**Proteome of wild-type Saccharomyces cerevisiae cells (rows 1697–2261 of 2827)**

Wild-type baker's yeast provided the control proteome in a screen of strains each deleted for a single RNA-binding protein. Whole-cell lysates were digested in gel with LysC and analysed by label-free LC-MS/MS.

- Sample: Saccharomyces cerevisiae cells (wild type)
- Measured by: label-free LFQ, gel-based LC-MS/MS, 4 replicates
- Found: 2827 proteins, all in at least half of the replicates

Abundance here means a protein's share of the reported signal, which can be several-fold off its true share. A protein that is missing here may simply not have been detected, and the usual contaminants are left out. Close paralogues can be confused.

| rank | symbol | abundance (ppm) | found in |
| --- | --- | --- | --- |
| 1697 | MMS2 | 23 | 4/4 |
| 1698 | MCM5 | 23 | 4/4 |
| 1699 | YCR090C | 23 | 4/4 |
| 1700 | ELP4 | 23 | 4/4 |
| 1701 | TOP1 | 23 | 4/4 |
| 1702 | GET1 | 23 | 4/4 |
| 1703 | UNG1 | 23 | 4/4 |
| 1704 | RPC37 | 23 | 4/4 |
| 1705 | YER010C | 23 | 4/4 |
| 1706 | OST5 | 23 | 4/4 |
| 1707 | GTB1 | 23 | 4/4 |
| 1708 | CHS1 | 23 | 4/4 |
| 1709 | LSB5 | 23 | 4/4 |
| 1710 | SDH2 | 23 | 4/4 |
| 1711 | DOT5 | 23 | 4/4 |
| 1712 | RIM11 | 23 | 4/4 |
| 1713 | STE20 | 23 | 4/4 |
| 1714 | BNI5 | 23 | 4/4 |
| 1715 | CBF1 | 23 | 4/4 |
| 1716 | SEC12 | 23 | 4/4 |
| 1717 | VTA1 | 23 | 4/4 |
| 1718 | SSO1 | 23 | 4/4 |
| 1719 | RTT106 | 22 | 4/4 |
| 1720 | HMG2 | 22 | 4/4 |
| 1721 | SMD1 | 22 | 4/4 |
| 1722 | ARG8 | 22 | 4/4 |
| 1723 | ASF1 | 22 | 4/4 |
| 1724 | VOA1 | 22 | 4/4 |
| 1725 | HAT1 | 22 | 4/4 |
| 1726 | SPC1 | 22 | 4/4 |
| 1727 | SSA3 | 22 | 4/4 |
| 1728 | YET1 | 22 | 4/4 |
| 1729 | KAE1 | 22 | 4/4 |
| 1730 | DET1 | 22 | 4/4 |
| 1731 | HRR25 | 22 | 4/4 |
| 1732 | FMP27 | 22 | 4/4 |
| 1733 | TYW3 | 22 | 4/4 |
| 1734 | RFC1 | 22 | 4/4 |
| 1735 | AAT1 | 22 | 4/4 |
| 1736 | GTT3 | 22 | 4/4 |
| 1737 | STB3 | 22 | 4/4 |
| 1738 | TY2B-F/TY2B-GR2/TY2B-DR2/… | 22 | 4/4 |
| 1739 | SKY1 | 22 | 4/4 |
| 1740 | SNL1 | 22 | 4/4 |
| 1741 | ERG24 | 22 | 4/4 |
| 1742 | GCD14 | 22 | 4/4 |
| 1743 | CGR1 | 22 | 4/4 |
| 1744 | SSQ1 | 22 | 4/4 |
| 1745 | YFR016C | 22 | 4/4 |
| 1746 | TAF4 | 22 | 4/4 |
| 1747 | YOR238W | 22 | 4/4 |
| 1748 | APL6 | 22 | 4/4 |
| 1749 | FCY2 | 22 | 4/4 |
| 1750 | POM33 | 22 | 4/4 |
| 1751 | PDC5 | 22 | 4/4 |
| 1752 | MET3 | 22 | 4/4 |
| 1753 | YPK1 | 22 | 4/4 |
| 1754 | DEG1 | 21 | 4/4 |
| 1755 | RGD2 | 21 | 4/4 |
| 1756 | RFA3 | 21 | 4/4 |
| 1757 | ANT1 | 21 | 4/4 |
| 1758 | MYO3 | 21 | 4/4 |
| 1759 | SDS23 | 21 | 4/4 |
| 1760 | MRPL1 | 21 | 4/4 |
| 1761 | CAB1 | 21 | 4/4 |
| 1762 | SLT2 | 21 | 4/4 |
| 1763 | ESF1 | 21 | 4/4 |
| 1764 | APA2 | 21 | 4/4 |
| 1765 | ATP18 | 21 | 4/4 |
| 1766 | GAS3 | 21 | 4/4 |
| 1767 | RIP1 | 21 | 4/4 |
| 1768 | CEM1 | 21 | 4/4 |
| 1769 | QCR7 | 21 | 4/4 |
| 1770 | SAP185 | 21 | 4/4 |
| 1771 | PBA1 | 21 | 4/4 |
| 1772 | YGR026W | 21 | 4/4 |
| 1773 | BIM1 | 21 | 4/4 |
| 1774 | GRH1 | 21 | 4/4 |
| 1775 | MSL5 | 21 | 4/4 |
| 1776 | SMD2 | 21 | 4/4 |
| 1777 | SLK19 | 21 | 4/4 |
| 1778 | TIM23 | 21 | 4/4 |
| 1779 | SAK1 | 21 | 3/4 |
| 1780 | COG4 | 21 | 4/4 |
| 1781 | IES5 | 21 | 2/4 |
| 1782 | YLR126C | 21 | 4/4 |
| 1783 | CKB1 | 21 | 4/4 |
| 1784 | MDE1 | 21 | 4/4 |
| 1785 | NNR2 | 21 | 4/4 |
| 1786 | DFR1 | 20 | 4/4 |
| 1787 | RDL2 | 20 | 4/4 |
| 1788 | TWF1 | 20 | 4/4 |
| 1789 | PBS2 | 20 | 4/4 |
| 1790 | MOT1 | 20 | 4/4 |
| 1791 | SEC72 | 20 | 4/4 |
| 1792 | SNX41 | 20 | 4/4 |
| 1793 | YLR287C | 20 | 4/4 |
| 1794 | CDC7 | 20 | 3/4 |
| 1795 | POL1 | 20 | 4/4 |
| 1796 | DCS2 | 20 | 4/4 |
| 1797 | NPL6 | 20 | 4/4 |
| 1798 | YGK1 | 20 | 4/4 |
| 1799 | DSL1 | 20 | 4/4 |
| 1800 | BUD22 | 20 | 4/4 |
| 1801 | GRX4 | 20 | 4/4 |
| 1802 | MRPS9 | 20 | 4/4 |
| 1803 | POS5 | 20 | 4/4 |
| 1804 | AFG1 | 20 | 4/4 |
| 1805 | LNP1 | 20 | 4/4 |
| 1806 | RNQ1 | 20 | 4/4 |
| 1807 | BRR2 | 20 | 4/4 |
| 1808 | NUC1 | 20 | 4/4 |
| 1809 | SEC2 | 20 | 4/4 |
| 1810 | GLC8 | 20 | 4/4 |
| 1811 | ACB1 | 20 | 4/4 |
| 1812 | YMR196W | 20 | 4/4 |
| 1813 | ESF2 | 20 | 4/4 |
| 1814 | EFG1 | 20 | 4/4 |
| 1815 | EFR3 | 19 | 4/4 |
| 1816 | YDR476C | 19 | 4/4 |
| 1817 | STU2 | 19 | 4/4 |
| 1818 | DBP8 | 19 | 4/4 |
| 1819 | RIB1 | 19 | 4/4 |
| 1820 | MRPL10 | 19 | 4/4 |
| 1821 | VTI1 | 19 | 4/4 |
| 1822 | NUP170 | 19 | 4/4 |
| 1823 | GGC1 | 19 | 4/4 |
| 1824 | DAP1 | 19 | 4/4 |
| 1825 | SEC39 | 19 | 4/4 |
| 1826 | TMA17 | 19 | 4/4 |
| 1827 | RRP46 | 19 | 4/4 |
| 1828 | PPA2 | 19 | 4/4 |
| 1829 | YML131W | 19 | 4/4 |
| 1830 | YGR250C | 19 | 4/4 |
| 1831 | SIM1 | 19 | 4/4 |
| 1832 | XKS1 | 19 | 4/4 |
| 1833 | OSH2 | 19 | 4/4 |
| 1834 | IML2 | 19 | 4/4 |
| 1835 | TIM17 | 19 | 4/4 |
| 1836 | POA1 | 19 | 4/4 |
| 1837 | PGA2 | 19 | 4/4 |
| 1838 | THI80 | 19 | 4/4 |
| 1839 | MNS1 | 19 | 4/4 |
| 1840 | NUP53 | 19 | 4/4 |
| 1841 | BOI2 | 19 | 4/4 |
| 1842 | ECM25 | 19 | 4/4 |
| 1843 | MRPL17 | 19 | 4/4 |
| 1844 | MCM2 | 19 | 4/4 |
| 1845 | MHP1 | 19 | 4/4 |
| 1846 | RCO1 | 19 | 4/4 |
| 1847 | PEX14 | 19 | 4/4 |
| 1848 | ELP6 | 19 | 4/4 |
| 1849 | DCP1 | 18 | 4/4 |
| 1850 | ARP5 | 18 | 4/4 |
| 1851 | YJR142W | 18 | 4/4 |
| 1852 | TFC1 | 18 | 4/4 |
| 1853 | REX4 | 18 | 4/4 |
| 1854 | TAH18 | 18 | 4/4 |
| 1855 | NBA1 | 18 | 4/4 |
| 1856 | MRPL35 | 18 | 4/4 |
| 1857 | SWH1 | 18 | 4/4 |
| 1858 | MIC19 | 18 | 4/4 |
| 1859 | ALG5 | 18 | 4/4 |
| 1860 | AIM24 | 18 | 4/4 |
| 1861 | PNP1 | 18 | 4/4 |
| 1862 | YUH1 | 18 | 4/4 |
| 1863 | YGR266W | 18 | 4/4 |
| 1864 | GIP3 | 18 | 4/4 |
| 1865 | DID4 | 18 | 4/4 |
| 1866 | NCB2 | 18 | 3/4 |
| 1867 | CUS1 | 18 | 4/4 |
| 1868 | SIL1 | 18 | 4/4 |
| 1869 | SED4 | 18 | 4/4 |
| 1870 | PCF11 | 18 | 4/4 |
| 1871 | PGC1 | 18 | 4/4 |
| 1872 | TIM10 | 18 | 4/4 |
| 1873 | MRPL49 | 18 | 4/4 |
| 1874 | SEC8 | 18 | 4/4 |
| 1875 | BUD23 | 18 | 4/4 |
| 1876 | COG8 | 18 | 4/4 |
| 1877 | TAF10 | 18 | 4/4 |
| 1878 | YML082W | 18 | 4/4 |
| 1879 | HAL5 | 18 | 4/4 |
| 1880 | LOA1 | 18 | 4/4 |
| 1881 | MCD4 | 18 | 3/4 |
| 1882 | TVP23 | 18 | 3/4 |
| 1883 | SUM1 | 18 | 4/4 |
| 1884 | RSM19 | 17 | 4/4 |
| 1885 | PEX19 | 17 | 4/4 |
| 1886 | KRE6 | 17 | 4/4 |
| 1887 | PHO2 | 17 | 3/4 |
| 1888 | URH1 | 17 | 4/4 |
| 1889 | PNG1 | 17 | 4/4 |
| 1890 | RPF1 | 17 | 4/4 |
| 1891 | MFT1 | 17 | 4/4 |
| 1892 | YTA7 | 17 | 4/4 |
| 1893 | NAS2 | 17 | 4/4 |
| 1894 | NGL2 | 17 | 4/4 |
| 1895 | UTR1 | 17 | 4/4 |
| 1896 | ELF1 | 17 | 4/4 |
| 1897 | RUD3 | 17 | 4/4 |
| 1898 | MAK16 | 17 | 4/4 |
| 1899 | MNP1 | 17 | 4/4 |
| 1900 | SCW10 | 17 | 4/4 |
| 1901 | NOP6 | 17 | 4/4 |
| 1902 | PTA1 | 17 | 4/4 |
| 1903 | SRB2 | 17 | 4/4 |
| 1904 | SWI3 | 17 | 4/4 |
| 1905 | KTR6 | 17 | 4/4 |
| 1906 | RDI1 | 17 | 4/4 |
| 1907 | TIP20 | 17 | 4/4 |
| 1908 | NUS1 | 17 | 4/4 |
| 1909 | TED1 | 17 | 4/4 |
| 1910 | HPM1 | 17 | 3/4 |
| 1911 | UTP5 | 17 | 4/4 |
| 1912 | SST2 | 17 | 4/4 |
| 1913 | YBR126W-A | 17 | 3/4 |
| 1914 | KRI1 | 17 | 4/4 |
| 1915 | HSU1 | 16 | 4/4 |
| 1916 | ALG2 | 16 | 4/4 |
| 1917 | RMD9 | 16 | 4/4 |
| 1918 | YPR147C | 16 | 4/4 |
| 1919 | UBP1 | 16 | 4/4 |
| 1920 | GRX8 | 16 | 4/4 |
| 1921 | HIF1 | 16 | 3/4 |
| 1922 | NMA1 | 16 | 4/4 |
| 1923 | LAA1 | 16 | 4/4 |
| 1924 | YKR070W | 16 | 4/4 |
| 1925 | PTK2 | 16 | 4/4 |
| 1926 | YPP1 | 16 | 4/4 |
| 1927 | POP1 | 16 | 4/4 |
| 1928 | FET5 | 16 | 4/4 |
| 1929 | PEP3 | 16 | 4/4 |
| 1930 | SPC2 | 16 | 4/4 |
| 1931 | MSH6 | 16 | 4/4 |
| 1932 | RRD2 | 16 | 4/4 |
| 1933 | SUA7 | 16 | 4/4 |
| 1934 | GPI16 | 16 | 4/4 |
| 1935 | HDA1 | 16 | 4/4 |
| 1936 | CST6 | 16 | 4/4 |
| 1937 | RTT107 | 16 | 4/4 |
| 1938 | RTT103 | 16 | 4/4 |
| 1939 | STE4 | 16 | 4/4 |
| 1940 | AST1 | 16 | 4/4 |
| 1941 | YPL067C | 16 | 4/4 |
| 1942 | RUP1 | 16 | 4/4 |
| 1943 | MVP1 | 16 | 4/4 |
| 1944 | CLP1 | 16 | 4/4 |
| 1945 | CYC1 | 16 | 4/4 |
| 1946 | MRP13 | 16 | 4/4 |
| 1947 | GSY1 | 16 | 4/4 |
| 1948 | SET5 | 16 | 4/4 |
| 1949 | RRP15 | 16 | 4/4 |
| 1950 | REG1 | 16 | 4/4 |
| 1951 | YLR225C | 15 | 4/4 |
| 1952 | SCO1 | 15 | 4/4 |
| 1953 | HEM4 | 15 | 4/4 |
| 1954 | NBR9 | 15 | 4/4 |
| 1955 | ZNG1 | 15 | 4/4 |
| 1956 | PEX30 | 15 | 4/4 |
| 1957 | KEL3 | 15 | 4/4 |
| 1958 | PIN3 | 15 | 4/4 |
| 1959 | HOS3 | 15 | 4/4 |
| 1960 | MRPL23 | 15 | 4/4 |
| 1961 | DUO1 | 15 | 4/4 |
| 1962 | PIB2 | 15 | 4/4 |
| 1963 | IOC3 | 15 | 4/4 |
| 1964 | YFH7 | 15 | 3/4 |
| 1965 | MLC2 | 15 | 4/4 |
| 1966 | MRP21 | 15 | 4/4 |
| 1967 | MRPS5 | 15 | 4/4 |
| 1968 | CBK1 | 15 | 3/4 |
| 1969 | RPC31 | 15 | 4/4 |
| 1970 | DBP7 | 15 | 4/4 |
| 1971 | ABZ1 | 15 | 4/4 |
| 1972 | RCM1 | 15 | 4/4 |
| 1973 | NUP49 | 15 | 4/4 |
| 1974 | WHI2 | 15 | 4/4 |
| 1975 | TCD1 | 15 | 4/4 |
| 1976 | PSP1 | 15 | 4/4 |
| 1977 | MRPS8 | 15 | 4/4 |
| 1978 | TRM9 | 15 | 4/4 |
| 1979 | PGD1 | 15 | 4/4 |
| 1980 | YMR209C | 15 | 4/4 |
| 1981 | RRP3 | 15 | 4/4 |
| 1982 | PHO90 | 15 | 4/4 |
| 1983 | NTA1 | 15 | 4/4 |
| 1984 | MRPS16 | 15 | 3/4 |
| 1985 | SMC2 | 15 | 4/4 |
| 1986 | MOT2 | 15 | 4/4 |
| 1987 | ENT2 | 15 | 4/4 |
| 1988 | CRH1 | 15 | 4/4 |
| 1989 | YRB30 | 15 | 4/4 |
| 1990 | FCF2 | 15 | 4/4 |
| 1991 | ODC2 | 15 | 4/4 |
| 1992 | RSM28 | 15 | 4/4 |
| 1993 | YNL115C | 15 | 4/4 |
| 1994 | KTR7 | 15 | 4/4 |
| 1995 | HAT2 | 15 | 4/4 |
| 1996 | SGV1 | 15 | 4/4 |
| 1997 | VRP1 | 14 | 4/4 |
| 1998 | POL3 | 14 | 4/4 |
| 1999 | FMS1 | 14 | 4/4 |
| 2000 | RGR1 | 14 | 4/4 |
| 2001 | TY1B-OL | 14 | 4/4 |
| 2002 | SGD1 | 14 | 4/4 |
| 2003 | COQ1 | 14 | 4/4 |
| 2004 | MIT1 | 14 | 4/4 |
| 2005 | GGA1 | 14 | 4/4 |
| 2006 | SUR7 | 14 | 3/4 |
| 2007 | RSM7 | 14 | 4/4 |
| 2008 | MON2 | 14 | 4/4 |
| 2009 | MRP7 | 14 | 4/4 |
| 2010 | OPI10 | 14 | 4/4 |
| 2011 | CCC1 | 14 | 4/4 |
| 2012 | SNF7 | 14 | 4/4 |
| 2013 | ERV41 | 14 | 4/4 |
| 2014 | ZIM17 | 14 | 4/4 |
| 2015 | DPP1 | 14 | 4/4 |
| 2016 | BUL1 | 14 | 4/4 |
| 2017 | COG3 | 14 | 4/4 |
| 2018 | SIF2 | 14 | 4/4 |
| 2019 | FSH3 | 14 | 4/4 |
| 2020 | VPS35 | 14 | 4/4 |
| 2021 | CBP6 | 14 | 4/4 |
| 2022 | YSY6 | 14 | 4/4 |
| 2023 | CAB5 | 14 | 4/4 |
| 2024 | RRP4 | 14 | 4/4 |
| 2025 | MNL2 | 14 | 4/4 |
| 2026 | YRA2 | 14 | 4/4 |
| 2027 | EMC10 | 14 | 3/4 |
| 2028 | VAR1 | 14 | 4/4 |
| 2029 | SCT1 | 14 | 4/4 |
| 2030 | TLG2 | 14 | 4/4 |
| 2031 | RRP8 | 14 | 4/4 |
| 2032 | YDR061W | 14 | 4/4 |
| 2033 | MRPL19 | 14 | 4/4 |
| 2034 | YKL063C | 14 | 4/4 |
| 2035 | GEF1 | 14 | 4/4 |
| 2036 | GPI17 | 14 | 4/4 |
| 2037 | GLE2 | 14 | 4/4 |
| 2038 | PRP8 | 14 | 4/4 |
| 2039 | PCT1 | 14 | 4/4 |
| 2040 | FMN1 | 14 | 4/4 |
| 2041 | IES1 | 14 | 4/4 |
| 2042 | CST26 | 14 | 4/4 |
| 2043 | GOR1 | 14 | 4/4 |
| 2044 | UBP10 | 14 | 4/4 |
| 2045 | COG6 | 14 | 4/4 |
| 2046 | SDT1 | 14 | 4/4 |
| 2047 | CTK1 | 14 | 4/4 |
| 2048 | MGR1 | 14 | 4/4 |
| 2049 | MOB1 | 14 | 4/4 |
| 2050 | ASG1 | 14 | 4/4 |
| 2051 | OTU2 | 14 | 4/4 |
| 2052 | ALG1 | 13 | 4/4 |
| 2053 | LSM3 | 13 | 4/4 |
| 2054 | ROY1 | 13 | 4/4 |
| 2055 | PST1 | 13 | 4/4 |
| 2056 | YGR117C | 13 | 4/4 |
| 2057 | MYO1 | 13 | 4/4 |
| 2058 | MDG1 | 13 | 4/4 |
| 2059 | YOR111W | 13 | 4/4 |
| 2060 | RRP40 | 13 | 4/4 |
| 2061 | RPB7 | 13 | 4/4 |
| 2062 | QCR6 | 13 | 4/4 |
| 2063 | MTR3 | 13 | 2/4 |
| 2064 | ERG7 | 13 | 4/4 |
| 2065 | MHR1 | 13 | 4/4 |
| 2066 | FBP26 | 13 | 4/4 |
| 2067 | GYP6 | 13 | 4/4 |
| 2068 | SHE4 | 13 | 4/4 |
| 2069 | COG5 | 13 | 4/4 |
| 2070 | MLF3 | 13 | 4/4 |
| 2071 | SWD2 | 13 | 4/4 |
| 2072 | PTP1 | 13 | 4/4 |
| 2073 | HSE1 | 13 | 4/4 |
| 2074 | TFB3 | 13 | 4/4 |
| 2075 | UBX2 | 13 | 4/4 |
| 2076 | SKI6 | 13 | 4/4 |
| 2077 | FMP42 | 13 | 4/4 |
| 2078 | YCK2 | 13 | 4/4 |
| 2079 | VPS53 | 13 | 4/4 |
| 2080 | RPP1 | 13 | 4/4 |
| 2081 | FCF1 | 13 | 4/4 |
| 2082 | COQ2 | 13 | 2/4 |
| 2083 | YBR096W | 13 | 4/4 |
| 2084 | KAP120 | 13 | 4/4 |
| 2085 | QCR8 | 13 | 4/4 |
| 2086 | LDB19 | 13 | 2/4 |
| 2087 | OXA1 | 13 | 4/4 |
| 2088 | RAD3 | 13 | 4/4 |
| 2089 | MRP4 | 13 | 4/4 |
| 2090 | SEC5 | 13 | 4/4 |
| 2091 | MKC7 | 13 | 3/4 |
| 2092 | CUE1 | 13 | 4/4 |
| 2093 | CDC1 | 13 | 4/4 |
| 2094 | RXT2 | 13 | 4/4 |
| 2095 | VPH2 | 13 | 3/4 |
| 2096 | ATP11 | 13 | 4/4 |
| 2097 | RPN14 | 13 | 4/4 |
| 2098 | VMA22 | 13 | 4/4 |
| 2099 | MCT1 | 13 | 4/4 |
| 2100 | DRN1 | 13 | 4/4 |
| 2101 | SEN1 | 13 | 4/4 |
| 2102 | UTP30 | 13 | 4/4 |
| 2103 | BUD17 | 13 | 4/4 |
| 2104 | HST2 | 13 | 4/4 |
| 2105 | TFA1 | 13 | 4/4 |
| 2106 | POM34 | 13 | 4/4 |
| 2107 | SYG1 | 13 | 4/4 |
| 2108 | NAB6 | 13 | 4/4 |
| 2109 | RPC17 | 13 | 3/4 |
| 2110 | IES6 | 12 | 4/4 |
| 2111 | SRC1 | 12 | 3/4 |
| 2112 | FIS1 | 12 | 4/4 |
| 2113 | SWA2 | 12 | 4/4 |
| 2114 | SHQ1 | 12 | 4/4 |
| 2115 | CDC34 | 12 | 4/4 |
| 2116 | PLP1 | 12 | 4/4 |
| 2117 | MDL2 | 12 | 4/4 |
| 2118 | SWC5 | 12 | 3/4 |
| 2119 | SFH1 | 12 | 3/4 |
| 2120 | NCS6 | 12 | 4/4 |
| 2121 | GAA1 | 12 | 4/4 |
| 2122 | SGT1 | 12 | 3/4 |
| 2123 | ERV29 | 12 | 3/4 |
| 2124 | NOP8 | 12 | 4/4 |
| 2125 | MUK1 | 12 | 4/4 |
| 2126 | GEA1 | 12 | 4/4 |
| 2127 | YIF1 | 12 | 4/4 |
| 2128 | FOL3 | 12 | 4/4 |
| 2129 | SLM4 | 12 | 4/4 |
| 2130 | VRG4 | 12 | 4/4 |
| 2131 | SEC10 | 12 | 4/4 |
| 2132 | TSC10 | 12 | 4/4 |
| 2133 | VTS1 | 12 | 4/4 |
| 2134 | ITC1 | 12 | 4/4 |
| 2135 | DPB4 | 12 | 4/4 |
| 2136 | POL12 | 12 | 4/4 |
| 2137 | COQ8 | 12 | 4/4 |
| 2138 | BAR1 | 12 | 4/4 |
| 2139 | IMP3 | 12 | 4/4 |
| 2140 | UBX3 | 12 | 4/4 |
| 2141 | TPO3 | 12 | 3/4 |
| 2142 | TFB2 | 12 | 4/4 |
| 2143 | VAM7 | 12 | 4/4 |
| 2144 | BIO2 | 12 | 4/4 |
| 2145 | MHT1 | 12 | 4/4 |
| 2146 | UBX7 | 12 | 4/4 |
| 2147 | PDR12 | 12 | 4/4 |
| 2148 | CGI121 | 12 | 4/4 |
| 2149 | TAT1 | 12 | 4/4 |
| 2150 | RSM27 | 12 | 4/4 |
| 2151 | SKI7 | 12 | 4/4 |
| 2152 | YCR051W | 12 | 4/4 |
| 2153 | BUD32 | 12 | 4/4 |
| 2154 | AIM18 | 12 | 4/4 |
| 2155 | FCP1 | 12 | 4/4 |
| 2156 | ECM31 | 12 | 4/4 |
| 2157 | COQ11 | 12 | 4/4 |
| 2158 | COQ9 | 12 | 4/4 |
| 2159 | NST1 | 11 | 4/4 |
| 2160 | ACF4 | 11 | 4/4 |
| 2161 | RRF1 | 11 | 4/4 |
| 2162 | MPC1 | 11 | 3/4 |
| 2163 | RIB2 | 11 | 4/4 |
| 2164 | XPT1 | 11 | 4/4 |
| 2165 | GRX6 | 11 | 4/4 |
| 2166 | RCY1 | 11 | 4/4 |
| 2167 | ICP55 | 11 | 3/4 |
| 2168 | SPT7 | 11 | 4/4 |
| 2169 | PKC1 | 11 | 4/4 |
| 2170 | HBN1 | 11 | 4/4 |
| 2171 | MIC26 | 11 | 4/4 |
| 2172 | FKH1 | 11 | 4/4 |
| 2173 | HRD3 | 11 | 4/4 |
| 2174 | YMC2 | 11 | 4/4 |
| 2175 | LDH1 | 11 | 4/4 |
| 2176 | TRS23 | 11 | 4/4 |
| 2177 | VPS68 | 11 | 4/4 |
| 2178 | MDV1 | 11 | 4/4 |
| 2179 | PSK1 | 11 | 4/4 |
| 2180 | IRC22 | 11 | 4/4 |
| 2181 | CDC24 | 11 | 4/4 |
| 2182 | SRO7 | 11 | 3/4 |
| 2183 | BOL1 | 11 | 4/4 |
| 2184 | SOL4 | 11 | 4/4 |
| 2185 | LSM6 | 11 | 4/4 |
| 2186 | ASM4 | 11 | 4/4 |
| 2187 | TMT1 | 11 | 4/4 |
| 2188 | SDS24 | 11 | 4/4 |
| 2189 | NMD4 | 11 | 4/4 |
| 2190 | UTH1 | 11 | 4/4 |
| 2191 | BET4 | 11 | 4/4 |
| 2192 | TRS120 | 11 | 4/4 |
| 2193 | BEM1 | 11 | 4/4 |
| 2194 | OSW7 | 11 | 4/4 |
| 2195 | MRPL20 | 11 | 4/4 |
| 2196 | YSH1 | 11 | 4/4 |
| 2197 | SGM1 | 11 | 4/4 |
| 2198 | COX13 | 11 | 3/4 |
| 2199 | SNX3 | 11 | 4/4 |
| 2200 | YNL320W | 11 | 4/4 |
| 2201 | IRC21 | 10 | 4/4 |
| 2202 | OTU1 | 10 | 4/4 |
| 2203 | CDC9 | 10 | 4/4 |
| 2204 | PTH2 | 10 | 4/4 |
| 2205 | MLP2 | 10 | 4/4 |
| 2206 | PAH1 | 10 | 4/4 |
| 2207 | VSB1 | 10 | 3/4 |
| 2208 | PHA2 | 10 | 4/4 |
| 2209 | MRPL24 | 10 | 4/4 |
| 2210 | RDS3 | 10 | 4/4 |
| 2211 | LEM3 | 10 | 4/4 |
| 2212 | CDC8 | 10 | 4/4 |
| 2213 | RAM1 | 10 | 4/4 |
| 2214 | RSC1 | 10 | 4/4 |
| 2215 | THG1 | 10 | 4/4 |
| 2216 | GTR2 | 10 | 4/4 |
| 2217 | YGL185C | 10 | 4/4 |
| 2218 | GYP7 | 9.9 | 4/4 |
| 2219 | AGP1 | 9.9 | 4/4 |
| 2220 | YPT10 | 9.9 | 4/4 |
| 2221 | MCM7 | 9.9 | 4/4 |
| 2222 | BAP2 | 9.8 | 4/4 |
| 2223 | PET123 | 9.8 | 4/4 |
| 2224 | MRPL7 | 9.8 | 4/4 |
| 2225 | FAP7 | 9.8 | 2/4 |
| 2226 | JIP5 | 9.7 | 4/4 |
| 2227 | DPB2 | 9.7 | 4/4 |
| 2228 | TDA9 | 9.7 | 4/4 |
| 2229 | AIM21 | 9.7 | 4/4 |
| 2230 | BNA4 | 9.7 | 4/4 |
| 2231 | FAF1 | 9.7 | 4/4 |
| 2232 | SAM50 | 9.6 | 4/4 |
| 2233 | YGL082W | 9.6 | 4/4 |
| 2234 | BUD14 | 9.6 | 4/4 |
| 2235 | EFM4 | 9.6 | 3/4 |
| 2236 | CRZ1 | 9.6 | 4/4 |
| 2237 | MRPL13 | 9.6 | 3/4 |
| 2238 | SNP1 | 9.6 | 4/4 |
| 2239 | SPC3 | 9.5 | 3/4 |
| 2240 | PPM1 | 9.5 | 4/4 |
| 2241 | YDR391C | 9.5 | 4/4 |
| 2242 | DIC1 | 9.5 | 3/4 |
| 2243 | APM3 | 9.5 | 4/4 |
| 2244 | RPB9 | 9.5 | 3/4 |
| 2245 | YNR034W-A | 9.5 | 4/4 |
| 2246 | PHO4 | 9.5 | 4/4 |
| 2247 | RCN2 | 9.5 | 4/4 |
| 2248 | BUR2 | 9.5 | 4/4 |
| 2249 | NCS2 | 9.5 | 4/4 |
| 2250 | SIR2 | 9.5 | 4/4 |
| 2251 | KSP1 | 9.4 | 4/4 |
| 2252 | PAM1 | 9.4 | 4/4 |
| 2253 | KSS1 | 9.4 | 4/4 |
| 2254 | ERJ5 | 9.3 | 4/4 |
| 2255 | CDC36 | 9.3 | 4/4 |
| 2256 | GCN2 | 9.3 | 4/4 |
| 2257 | ERV2 | 9.3 | 4/4 |
| 2258 | RTC3 | 9.3 | 4/4 |
| 2259 | DUG3 | 9.3 | 4/4 |
| 2260 | DRS2 | 9.3 | 3/4 |
| 2261 | ECM21 | 9.3 | 4/4 |